RNA helicase (DDX23) in Canis lupus

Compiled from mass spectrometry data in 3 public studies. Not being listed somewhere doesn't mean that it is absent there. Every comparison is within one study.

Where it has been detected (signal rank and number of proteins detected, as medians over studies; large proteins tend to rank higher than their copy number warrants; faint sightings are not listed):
• SI-6 cells (Canis lupus familiaris with Influenza A virus) | #480 of 1300 (1 study)
• MDCK cells (Canis lupus familiaris with Influenza A virus) | #500 of 1300 (1 study)
• endothelial colony-forming cells | #2300 of 7200 (1 study)
• mammary tumor | #1300 of 2000 (1 study)